**Urinary metabolites higher in obese versus normal-weight girls (Homo sapiens)**

Urine from obese girls and normal-weight girls was profiled by gas chromatography–mass spectrometry after methoxyamine and trimethylsilyl derivatization. The work belongs to a pediatric obesity study that links metabolite profiles to the gut microbiome and to a weight-reduction program. The compounds reported as higher include a hydroxy acid, cystine and a sugar alcohol.

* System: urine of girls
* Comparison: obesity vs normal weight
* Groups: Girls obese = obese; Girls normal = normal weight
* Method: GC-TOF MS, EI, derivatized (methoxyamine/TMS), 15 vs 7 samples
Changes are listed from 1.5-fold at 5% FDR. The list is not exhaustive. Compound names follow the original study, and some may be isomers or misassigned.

Of 7 compounds compared, 3 were higher and none lower in “Girls obese” than in “Girls normal”.

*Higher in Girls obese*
2,3-Dihydroxybutyric acid: 1.9x, 15/15 agree; Ribitol: 1.8x, 13/15 agree; Cystine: 1.7x, 15/15 agree.

2,3-Dihydroxybutyric acid, a product of threonine breakdown, is higher in obese girls. With so few compounds measured, this is a narrow window on urine chemistry. Urine dilution varies between children, so small differences should be read with care.